== Asp-Asp ==

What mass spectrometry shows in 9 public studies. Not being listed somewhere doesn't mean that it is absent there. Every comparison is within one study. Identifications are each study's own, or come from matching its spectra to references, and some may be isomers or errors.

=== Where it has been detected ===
- cecal contents (Mus musculus) — 2 studies
- skeletal muscle (Bos taurus) — 1 study
- jejunum lumen (Homo sapiens) — 1 study
- intestinal lumen (Homo sapiens) — 1 study
- stool (Homo sapiens) — 1 study
- A549 cells (Homo sapiens) — 1 study
- A549 cells (Homo sapiens with Rickettsia parkeri) — 1 study
- urine (Homo sapiens) — 1 study
- hippocampus (Mus musculus) — 1 study
- hypothalamus (Mus musculus) — 1 study
- medulla (Mus musculus) — 1 study
- midbrain (Mus musculus) — 1 study
- olfactory bulb (Mus musculus) — 1 study
- pons (Mus musculus) — 1 study
- thalamus (Mus musculus) — 1 study
- basal ganglia (Mus musculus) — 1 study
- cecal contents (Mus musculus with Eggerthella lenta) — 1 study
- large intestine contents (Mus musculus) — 1 study
- large intestine contents (Mus musculus with Eggerthella lenta) — 1 study
- small intestine contents (Mus musculus) — 1 study
- small intestine contents (Mus musculus with Eggerthella lenta) — 1 study
- blood serum (Mus musculus) — 1 study
- proximal small intestine contents (Mus musculus) — 1 study
- mid small intestine contents (Mus musculus) — 1 study
- distal small intestine contents (Mus musculus) — 1 study
- hippocampus (Rattus norvegicus) — 1 study

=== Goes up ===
- amoxicillin vs vehicle [luminal contents of the cecum of C57BL/6 mice]: 4.7-fold (n=6)
- amoxicillin vs vehicle [luminal contents of the colon of C57BL/6 mice]: 6.8-fold (n=5)